== Proteins in undifferentiated human bone marrow stromal stem cells in culture (rows 1–460 of 3684) ==

Human bone marrow stromal stem cells, also called mesenchymal stromal cells, were grown in culture without osteogenic induction. They are the undifferentiated starting point of a study on how alternative splicing changes as these cells become bone-forming osteoblasts. Whole-cell protein extracts were separated on a gel, cut into slices and analysed by label-free LC-MS/MS.

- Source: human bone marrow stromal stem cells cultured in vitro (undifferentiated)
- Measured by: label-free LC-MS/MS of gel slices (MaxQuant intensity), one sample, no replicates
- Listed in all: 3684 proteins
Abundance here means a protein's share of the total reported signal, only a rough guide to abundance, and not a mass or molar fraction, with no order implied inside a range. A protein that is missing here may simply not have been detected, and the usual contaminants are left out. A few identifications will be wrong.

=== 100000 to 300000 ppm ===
- VIM Vimentin

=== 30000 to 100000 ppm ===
- ACTG1 Actin, cytoplasmic 2
- FLNA Filamin-A
- MYH9 Myosin-9
- PKM Pyruvate kinase PKM

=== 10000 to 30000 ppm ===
- GAPDH Glyceraldehyde-3-phosphate dehydrogenase
- HSPA8 Heat shock cognate 71 kDa protein
- LMNA Prelamin-A/C
- PLEC Plectin

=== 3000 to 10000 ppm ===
- ACTN1 Alpha-actinin-1
- ACTN4 Alpha-actinin-4
- AHNAK Neuroblast differentiation-associated protein AHNAK
- CALR Calreticulin
- CFL1 Cofilin-1
- CKAP4 Cytoskeleton-associated protein 4
- CLTC Clathrin heavy chain 1
- COL1A1 Collagen alpha-1(I) chain
- COL6A3 Collagen alpha-3(VI) chain
- EEF1A1/EEF1A1P5 Elongation factor 1-alpha 1
- EEF2 Elongation factor 2
- ENO1 Alpha-enolase
- FLNC Filamin-C
- HSP90AA1 Heat shock protein HSP 90-alpha
- HSP90AB1 Heat shock protein HSP 90-beta
- HSP90B1 Endoplasmin
- HSPA5 Endoplasmic reticulum chaperone BiP
- HSPD1 60 kDa heat shock protein, mitochondrial
- IQGAP1 Ras GTPase-activating-like protein IQGAP1
- LDHA L-lactate dehydrogenase A chain
- MARCKS Myristoylated alanine-rich C-kinase substrate
- MSN Moesin
- P4HB Protein disulfide-isomerase
- PDIA3 Protein disulfide-isomerase A3
- PFN1 Profilin-1
- SERPINH1 Serpin H1
- SPTAN1 Spectrin alpha chain, non-erythrocytic 1
- TAGLN Transgelin
- TLN1 Talin-1
- TPI1 Triosephosphate isomerase
- TUBA1C Tubulin alpha-1C chain
- TUBB Tubulin beta chain
- TUBB4B Tubulin beta-4B chain
- VCL Vinculin

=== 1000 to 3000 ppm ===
- ACLY ATP-citrate synthase
- ACTC1/ACTA1 Actin, alpha cardiac muscle 1
- ALDOA Fructose-bisphosphate aldolase A
- ANPEP Aminopeptidase N
- ARHGDIA Rho GDP-dissociation inhibitor 1
- ATP5F1A ATP synthase F(1) complex subunit alpha, mitochondrial
- ATP5F1B ATP synthase F(1) complex subunit beta, mitochondrial
- CALD1 Caldesmon
- CAP1 Adenylyl cyclase-associated protein 1
- CAPN2 Calpain-2 catalytic subunit
- CAVIN1 Caveolae-associated protein 1
- CCT3 T-complex protein 1 subunit gamma
- CCT5 T-complex protein 1 subunit epsilon
- CCT8 T-complex protein 1 subunit theta
- CLIC1 Chloride intracellular channel protein 1
- CLIC4 Chloride intracellular channel protein 4
- COL1A2 Collagen alpha-2(I) chain
- COPA Coatomer subunit alpha
- CTSD Cathepsin D
- DHX9 ATP-dependent RNA helicase A
- DPYSL2 Dihydropyrimidinase-related protein 2
- DPYSL3 Dihydropyrimidinase-related protein 3
- DYNC1H1 Cytoplasmic dynein 1 heavy chain 1
- EEA1 Early endosome antigen 1
- EIF3A Eukaryotic translation initiation factor 3 subunit A
- EIF4A1 Eukaryotic initiation factor 4A-I
- EPRS1 Bifunctional glutamate/proline--tRNA ligase
- ESYT1 Extended synaptotagmin-1
- FASN Fatty acid synthase
- FLNB Filamin-B
- FN1 Fibronectin
- GANAB Neutral alpha-glucosidase AB
- HDLBP Vigilin
- HNRNPH1 Heterogeneous nuclear ribonucleoprotein H
- HNRNPK Heterogeneous nuclear ribonucleoprotein K
- HNRNPU Heterogeneous nuclear ribonucleoprotein U
- HSPA9 Stress-70 protein, mitochondrial
- HSPB1 Heat shock protein beta-1
- HYOU1 Hypoxia up-regulated protein 1
- IPO5 Importin-5
- ITGB1 Integrin beta-1
- KIF5B Kinesin-1 heavy chain
- LGALS1 Galectin-1
- MAP1B Microtubule-associated protein 1B
- MVP Major vault protein
- MYOF Myoferlin
- NCL Nucleolin
- NUMA1 Nuclear mitotic apparatus protein 1
- P4HA1 Prolyl 4-hydroxylase subunit alpha-1
- PDIA4 Protein disulfide-isomerase A4
- PDIA6 Protein disulfide-isomerase A6
- PGK1 Phosphoglycerate kinase 1
- PGM1 Phosphoglucomutase-1
- PPIA Peptidyl-prolyl cis-trans isomerase A
- PPIB Peptidyl-prolyl cis-trans isomerase B
- PRDX1 Peroxiredoxin-1
- PSMA5 Proteasome subunit alpha type-5
- RPN1 Dolichyl-diphosphooligosaccharide--protein glycosyltransferase subunit 1
- RPN2 Dolichyl-diphosphooligosaccharide--protein glycosyltransferase subunit 2
- RPS27A/UBA52/UBB/… Ubiquitin-ribosomal protein eS31 fusion protein
- RPS3 Small ribosomal subunit protein uS3
- RRBP1 Ribosome-binding protein 1
- SEC31A Protein transport protein Sec31A
- SPTBN1 Spectrin beta chain, non-erythrocytic 1
- TAGLN2 Transgelin-2
- TCP1 T-complex protein 1 subunit alpha
- TKT Transketolase
- TPM2 Tropomyosin beta chain
- TPM4 Tropomyosin alpha-4 chain
- TPR Nucleoprotein TPR
- TUBA1B Tubulin alpha-1B chain
- UBA1 Ubiquitin-like modifier-activating enzyme 1
- UGDH UDP-glucose 6-dehydrogenase
- VCP Transitional endoplasmic reticulum ATPase
- WDR1 WD repeat-containing protein 1
- XRCC6 X-ray repair cross-complementing protein 6
- YWHAE 14-3-3 protein epsilon
- YWHAZ 14-3-3 protein zeta/delta

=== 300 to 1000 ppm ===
- AARS1 Alanine--tRNA ligase, cytoplasmic
- ACADVL Very long-chain specific acyl-CoA dehydrogenase, mitochondrial
- ACO2 Aconitate hydratase, mitochondrial
- ACTBL2 Beta-actin-like protein 2
- ACTR1A Alpha-centractin
- ACTR3 Actin-related protein 3
- ALCAM CD166 antigen
- ALDH18A1 Delta-1-pyrroline-5-carboxylate synthase
- ALDH1B1 Aldehyde dehydrogenase X, mitochondrial
- ALDOC Fructose-bisphosphate aldolase C
- ANXA1 Annexin A1
- ANXA2/ANXA2P2 Annexin A2
- ANXA6 Annexin A6
- AP2A1 AP-2 complex subunit alpha-1
- AP2B1 AP-2 complex subunit beta
- AP3B1 AP-3 complex subunit beta-1
- ARCN1 Coatomer subunit delta
- ARF3/ARF1 ADP-ribosylation factor 3
- ARF4 ADP-ribosylation factor 4
- ARPC4 Actin-related protein 2/3 complex subunit 4
- ASNS Asparagine synthetase [glutamine-hydrolyzing]
- ATIC Bifunctional purine biosynthesis protein ATIC
- ATL3 Atlastin-3
- ATP1A1 Sodium/potassium-transporting ATPase subunit alpha-1
- ATP2A2 Sarcoplasmic/endoplasmic reticulum calcium ATPase 2
- ATP2B4 Plasma membrane calcium-transporting ATPase 4
- ATP6V1A V-type proton ATPase catalytic subunit A
- BCAP31 B-cell receptor-associated protein 31
- CALU Calumenin
- CAND1 Cullin-associated NEDD8-dissociated protein 1
- CANX Calnexin
- CAPN1 Calpain-1 catalytic subunit
- CAPNS1 Calpain small subunit 1
- CAPRIN1 Caprin-1
- CAPZB F-actin-capping protein subunit beta
- CAT Catalase
- CAV1 Caveolin-1
- CAVIN3 Caveolae-associated protein 3
- CCT2 T-complex protein 1 subunit beta
- CCT4 T-complex protein 1 subunit delta
- CCT6A T-complex protein 1 subunit zeta
- CCT7 T-complex protein 1 subunit eta
- CD44 CD44 antigen
- CLIP1 CAP-Gly domain-containing linker protein 1
- COL12A1 Collagen alpha-1(XII) chain
- COL5A1 Collagen alpha-1(V) chain
- COL6A1 Collagen alpha-1(VI) chain
- COL6A2 Collagen alpha-2(VI) chain
- COPB1 Coatomer subunit beta
- COPB2 Coatomer subunit beta'
- COPG1 Coatomer subunit gamma-1
- CORO1C Coronin-1C
- CSPG4 Chondroitin sulfate proteoglycan 4
- CTNNA1 Catenin alpha-1
- CTNNB1 Catenin beta-1
- CTSB Cathepsin B
- CYB5R3 NADH-cytochrome b5 reductase 3
- CYFIP1 Cytoplasmic FMR1-interacting protein 1
- DARS1 Aspartate--tRNA ligase, cytoplasmic
- DCTN1 Dynactin subunit 1
- DDB1 DNA damage-binding protein 1
- DDOST Dolichyl-diphosphooligosaccharide--protein glycosyltransferase 48 kDa subunit
- DDX39B Spliceosome RNA helicase DDX39B
- DDX3X ATP-dependent RNA helicase DDX3X
- DDX5 Probable ATP-dependent RNA helicase DDX5
- DLD Dihydrolipoyl dehydrogenase, mitochondrial
- DNAJB11 DnaJ homolog subfamily B member 11
- DNM1L Dynamin-1-like protein
- DST Dystonin
- DYNC1I2 Cytoplasmic dynein 1 intermediate chain 2
- EEF1D Elongation factor 1-delta
- EEF1G Elongation factor 1-gamma
- EFTUD2 116 kDa U5 small nuclear ribonucleoprotein component
- EHD1 EH domain-containing protein 1
- EHD2 EH domain-containing protein 2
- EHD4 EH domain-containing protein 4
- EIF3C/EIF3CL Eukaryotic translation initiation factor 3 subunit C
- EIF3F Eukaryotic translation initiation factor 3 subunit F
- EIF3L Eukaryotic translation initiation factor 3 subunit L
- EIF4G1 Eukaryotic translation initiation factor 4 gamma 1
- EIF4H Eukaryotic translation initiation factor 4H
- EIF5A/EIF5AL1 Eukaryotic translation initiation factor 5A-1
- EZR Ezrin
- FERMT2 Fermitin family homolog 2
- FH Fumarate hydratase, mitochondrial
- FKBP10 Peptidyl-prolyl cis-trans isomerase FKBP10
- FSCN1 Fascin
- G6PD Glucose-6-phosphate 1-dehydrogenase
- GALNT2 Polypeptide N-acetylgalactosaminyltransferase 2
- GARS1 Glycine--tRNA ligase
- GBE1 1,4-alpha-glucan-branching enzyme
- GCN1 Stalled ribosome sensor GCN1
- GDI2 Rab GDP dissociation inhibitor beta
- GFPT1 Glutamine--fructose-6-phosphate aminotransferase [isomerizing] 1
- GOLGA3 Golgin subfamily A member 3
- GPI Glucose-6-phosphate isomerase
- GSN Gelsolin
- GSTO1 Glutathione S-transferase omega-1
- GSTP1 Glutathione S-transferase P
- HADHA Trifunctional enzyme subunit alpha, mitochondrial
- HK1 Hexokinase-1
- HLA-A HLA class I histocompatibility antigen, A alpha chain
- HNRNPA1/HNRNPA1L2 Heterogeneous nuclear ribonucleoprotein A1
- HNRNPA2B1 Heterogeneous nuclear ribonucleoproteins A2/B1
- HNRNPD Heterogeneous nuclear ribonucleoprotein D0
- HNRNPM Heterogeneous nuclear ribonucleoprotein M
- HSD17B4 Peroxisomal multifunctional enzyme type 2
- HSPA1A/HSPA1B Heat shock 70 kDa protein 1A
- HSPA4 Heat shock 70 kDa protein 4
- HSPH1 Heat shock protein 105 kDa
- IARS1 Isoleucine--tRNA ligase, cytoplasmic
- IGF2R Cation-independent mannose-6-phosphate receptor
- ILF2 Interleukin enhancer-binding factor 2
- IMMT MICOS complex subunit MIC60
- IPO7 Importin-7
- ITGA3 Integrin alpha-3
- ITGAV Integrin alpha-V
- KHSRP Far upstream element-binding protein 2
- KLC1 Kinesin light chain 1
- KPNB1 Importin subunit beta-1
- KTN1 Kinectin
- LAMC1 Laminin subunit gamma-1
- LAMP1 Lysosome-associated membrane glycoprotein 1
- LARS1 Leucine--tRNA ligase, cytoplasmic
- LASP1 LIM and SH3 domain protein 1
- LDHB L-lactate dehydrogenase B chain
- LIMA1 LIM domain and actin-binding protein 1
- LMNB1 Lamin-B1
- LMNB2 Lamin-B2
- LRP1 Prolow-density lipoprotein receptor-related protein 1
- LRPPRC Leucine-rich PPR motif-containing protein, mitochondrial
- MACF1 Microtubule-actin cross-linking factor 1, isoforms 1/2/3/4/5
- MAP4 Microtubule-associated protein 4
- MATR3 Matrin-3
- MCM7 DNA replication licensing factor MCM7
- MDH2 Malate dehydrogenase, mitochondrial
- MGST3 Glutathione S-transferase 3, mitochondrial
- MTHFD1 C-1-tetrahydrofolate synthase, cytoplasmic
- MYH14 Myosin-14
- MYL12A/MYL12B Myosin regulatory light chain 12A
- MYL6 Myosin light polypeptide 6
- MYL9 Myosin regulatory light polypeptide 9
- MYO1B Unconventional myosin-Ib
- MYO1C Unconventional myosin-Ic
- NAP1L1 Nucleosome assembly protein 1-like 1
- NIBAN2 Protein Niban 2
- NME2 Nucleoside diphosphate kinase B
- NOMO2/NOMO3 BOS complex subunit NOMO2
- NONO Non-POU domain-containing octamer-binding protein
- NPM1 Nucleophosmin
- NQO1 NAD(P)H dehydrogenase [quinone] 1
- NSF Vesicle-fusing ATPase
- P3H1 Prolyl 3-hydroxylase 1
- P4HA2 Prolyl 4-hydroxylase subunit alpha-2
- PA2G4 Proliferation-associated protein 2G4
- PABPC1/PABPC3 Polyadenylate-binding protein 1
- PAICS Bifunctional phosphoribosylaminoimidazole carboxylase/phosphoribosylaminoimidazole succinocarboxamide synthetase
- PALLD Palladin
- PARP1 Poly [ADP-ribose] polymerase 1
- PCBP1 Poly(rC)-binding protein 1
- PCBP2 Poly(rC)-binding protein 2
- PCMT1 Protein-L-isoaspartate(D-aspartate) O-methyltransferase
- PDCD6IP Programmed cell death 6-interacting protein
- PFKL ATP-dependent 6-phosphofructokinase, liver type
- PFKP ATP-dependent 6-phosphofructokinase, platelet type
- PGAM1 Phosphoglycerate mutase 1
- PHGDH D-3-phosphoglycerate dehydrogenase
- PLIN3 Perilipin-3
- PLOD1 Procollagen-lysine,2-oxoglutarate 5-dioxygenase 1
- PLOD2 Procollagen-lysine,2-oxoglutarate 5-dioxygenase 2
- PLS3 Plastin-3
- PPP2R1A Serine/threonine-protein phosphatase 2A 65 kDa regulatory subunit A alpha isoform
- PRDX6 Peroxiredoxin-6
- PRKCSH Glucosidase 2 subunit beta
- PRKDC DNA-dependent protein kinase catalytic subunit
- PSMA1 Proteasome subunit alpha type-1
- PSMA6 Proteasome subunit alpha type-6
- PSMA7 Proteasome subunit alpha type-7
- PSMC4 26S proteasome regulatory subunit 6B
- PSMD3 26S proteasome non-ATPase regulatory subunit 3
- PSME1 Proteasome activator complex subunit 1
- PSPC1 Paraspeckle component 1
- PTBP1 Polypyrimidine tract-binding protein 1
- RAB10 Ras-related protein Rab-10
- RAB11B/RAB11A Ras-related protein Rab-11B
- RAB1A Ras-related protein Rab-1A
- RAB2A Ras-related protein Rab-2A
- RAB6A Ras-related protein Rab-6A
- RAB7A Ras-related protein Rab-7a
- RANGAP1 Ran GTPase-activating protein 1
- RAP1B/RAP1BL Ras-related protein Rap-1b
- RARS1 Arginine--tRNA ligase, cytoplasmic
- RCN1 Reticulocalbin-1
- RDX Radixin
- RNH1 Ribonuclease inhibitor
- RPL10A Large ribosomal subunit protein uL1
- RPL12 Large ribosomal subunit protein uL11
- RPL13 Large ribosomal subunit protein eL13
- RPL17 Large ribosomal subunit protein uL22
- RPL18 Large ribosomal subunit protein eL18
- RPL3 Large ribosomal subunit protein uL3
- RPL30 Large ribosomal subunit protein eL30
- RPL4 Large ribosomal subunit protein uL4
- RPL7A Large ribosomal subunit protein eL8
- RPLP0/RPLP0P6 Large ribosomal subunit protein uL10
- RPS12 Small ribosomal subunit protein eS12
- RPS13 Small ribosomal subunit protein uS15
- RPS3A Small ribosomal subunit protein eS1
- RPS4X Small ribosomal subunit protein eS4, X isoform
- RPS8 Small ribosomal subunit protein eS8
- RPS9 Small ribosomal subunit protein uS4
- RPSA Small ribosomal subunit protein uS2
- RTN4 Reticulon-4
- SAR1A Small COPII coat GTPase SAR1A
- SARS1 Serine--tRNA ligase, cytoplasmic
- SCFD1 Sec1 family domain-containing protein 1
- SEC22B Vesicle-trafficking protein SEC22b
- SEC23A Protein transport protein Sec23A
- SEPTIN11 Septin-11
- SEPTIN2 Septin-2
- SEPTIN9 Septin-9
- SF3B1 Splicing factor 3B subunit 1
- SFPQ Splicing factor, proline- and glutamine-rich
- SHMT2 Serine hydroxymethyltransferase, mitochondrial
- SLC25A5 ADP/ATP translocase 2
- SLC3A2 Amino acid transporter heavy chain SLC3A2
- SMC2 Structural maintenance of chromosomes protein 2
- SMC3 Structural maintenance of chromosomes protein 3
- SMC4 Structural maintenance of chromosomes protein 4
- SND1 Staphylococcal nuclease domain-containing protein 1
- SNRNP200 U5 small nuclear ribonucleoprotein 200 kDa helicase
- SOD2 Superoxide dismutase [Mn], mitochondrial
- SRPRB Signal recognition particle receptor subunit beta
- SSR4 Translocon-associated protein subunit delta
- STAT1 Signal transducer and activator of transcription 1-alpha/beta
- STIP1 Stress-induced-phosphoprotein 1
- SUMF1 Formylglycine-generating enzyme
- SURF4 Surfeit locus protein 4
- SYNCRIP Heterogeneous nuclear ribonucleoprotein Q
- TARS1 Threonine--tRNA ligase 1, cytoplasmic
- TFRC Transferrin receptor protein 1
- THBS1 Thrombospondin-1
- TMEM109 Voltage-gated monoatomic cation channel TMEM109
- TNC Tenascin
- TPM1 Tropomyosin alpha-1 chain
- TPM3 Tropomyosin alpha-3 chain
- TUFM Elongation factor Tu, mitochondrial
- TXN Thioredoxin
- UAP1 UDP-N-acetylhexosamine pyrophosphorylase
- UGGT1 UDP-glucose:glycoprotein glucosyltransferase 1
- USP5 Ubiquitin carboxyl-terminal hydrolase 5
- UTRN Utrophin
- VARS1 Valine--tRNA ligase
- VAT1 Synaptic vesicle membrane protein VAT-1 homolog
- VDAC1 Non-selective voltage-gated ion channel VDAC1
- VPS35 Vacuolar protein sorting-associated protein 35
- XRCC5 X-ray repair cross-complementing protein 5
- YARS1 Tyrosine--tRNA ligase, cytoplasmic
- YBX1 Y-box-binding protein 1
- YWHAB 14-3-3 protein beta/alpha
- YWHAH 14-3-3 protein eta
- YWHAQ 14-3-3 protein theta
- ZYX Zyxin

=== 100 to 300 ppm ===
- ABCE1 ATP-binding cassette sub-family E member 1
- ACBD3 Golgi resident protein GCP60
- ACTR2 Actin-related protein 2
- AGPS Alkyldihydroxyacetonephosphate synthase, peroxisomal
- AIFM1 Apoptosis-inducing factor 1, mitochondrial
- ANXA5 Annexin A5
- CARS1 Cysteine--tRNA ligase, cytoplasmic
- COL3A1 Collagen alpha-1(III) chain
- CRIP2 Cysteine-rich protein 2
- CSE1L Exportin-2
- DCTN2 Dynactin subunit 2
- DDX1 ATP-dependent RNA helicase DDX1
- DNAJC13 DnaJ homolog subfamily C member 13
- DSP Desmoplakin
- ECPAS Proteasome adapter and scaffold protein ECM29
- EIF2S3/EIF2S3B Eukaryotic translation initiation factor 2 subunit 3
- EIF3B Eukaryotic translation initiation factor 3 subunit B
- ERAP2 Endoplasmic reticulum aminopeptidase 2
- ERP29 Endoplasmic reticulum resident protein 29
- FAM114A1 Protein NOXP20
- FAM98A Protein FAM98A
- FUBP1 Far upstream element-binding protein 1
- G3BP2 Ras GTPase-activating protein-binding protein 2
- GLS Glutaminase kidney isoform, mitochondrial
- GLUD1/GLUD2 Glutamate dehydrogenase 1, mitochondrial
- GOT2 Aspartate aminotransferase, mitochondrial
- HMGB2 High mobility group protein B2
- HMOX1 Heme oxygenase 1
- IDH2 Isocitrate dehydrogenase [NADP], mitochondrial
- IKBIP Inhibitor of nuclear factor kappa-B kinase-interacting protein
- IMPDH2 Inosine-5'-monophosphate dehydrogenase 2
- INF2 Inverted formin-2
- ITGA5 Integrin alpha-5
- KARS1 Lysine--tRNA ligase
- LMAN1 Protein ERGIC-53
- LMO7 LIM domain only protein 7
- MCM2 DNA replication licensing factor MCM2
- MCM6 DNA replication licensing factor MCM6
- MYBBP1A Myb-binding protein 1A
- MYH10 Myosin-10
- NASP Nuclear autoantigenic sperm protein
- NDUFS1 NADH-ubiquinone oxidoreductase 75 kDa subunit, mitochondrial
- NPEPPS Puromycin-sensitive aminopeptidase
- PAPSS2 Bifunctional 3'-phosphoadenosine 5'-phosphosulfate synthase 2
- PARK7 Parkinson disease protein 7
- PGD 6-phosphogluconate dehydrogenase, decarboxylating
- PHB1 Prohibitin 1
- PLOD3 Multifunctional procollagen lysine hydroxylase and glycosyltransferase LH3
- POR NADPH--cytochrome P450 reductase
- PSMB3 Proteasome subunit beta type-3
- PSMC2 26S proteasome regulatory subunit 7
- PSMC5 26S proteasome regulatory subunit 8
- PSMD2 26S proteasome non-ATPase regulatory subunit 2
- QARS1 Glutamine--tRNA ligase
- RAB3B Ras-related protein Rab-3B
- RPL11 Large ribosomal subunit protein uL5
- RPL15 Large ribosomal subunit protein eL15
- RPL23 Large ribosomal subunit protein uL14
- RPS18 Small ribosomal subunit protein uS13
- SCARB2 Lysosome membrane protein 2
- SF3B3 Splicing factor 3B subunit 3
- SFN 14-3-3 protein sigma
- SLC25A13 Electrogenic aspartate/glutamate antiporter SLC25A13, mitochondrial
- SMC1A Structural maintenance of chromosomes protein 1A
- SPAG9 C-Jun-amino-terminal kinase-interacting protein 4
- SPCS2 Signal peptidase complex subunit 2
- SSB Lupus La protein
- TMED10 Transmembrane emp24 domain-containing protein 10
- TOMM70 Mitochondrial import receptor subunit TOM70
- TPP2 Tripeptidyl-peptidase 2
- TRAP1 Heat shock protein 75 kDa, mitochondrial
- TUBB3 Tubulin beta-3 chain
- TXNDC5 Thioredoxin domain-containing protein 5
- UBR4 E3 ubiquitin-protein ligase UBR4
- UQCRC2 Cytochrome b-c1 complex subunit 2, mitochondrial
- XPO1 Exportin-1

Vimentin leads the list, with actin, non-muscle myosin-9, filamin-A and plectin also near the top, a cytoskeletal profile typical of adherent fibroblast-like cells. Alongside glycolytic enzymes, the ER chaperones BiP, endoplasmin and protein disulfide-isomerase rank high, as do the collagen chaperone serpin H1 and collagens I and VI, in line with cells that secrete a lot of matrix. Transgelin and tropomyosins point to the contractile, myofibroblast-like character these cells often take on in culture.